Title: Aedes aegypti AaeL_AAEL011197 (AAEL011197-PA)

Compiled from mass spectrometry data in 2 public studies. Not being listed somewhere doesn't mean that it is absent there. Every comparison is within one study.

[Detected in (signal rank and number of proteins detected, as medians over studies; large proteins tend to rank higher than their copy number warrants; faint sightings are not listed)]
  midgut  #1 of 2900 (1 study)
  Aag-2 cells (Aedes aegypti with Chikungunya virus)  #180 of 1300 (1 study)
  Aag-2 cells  #230 of 1400 (1 study)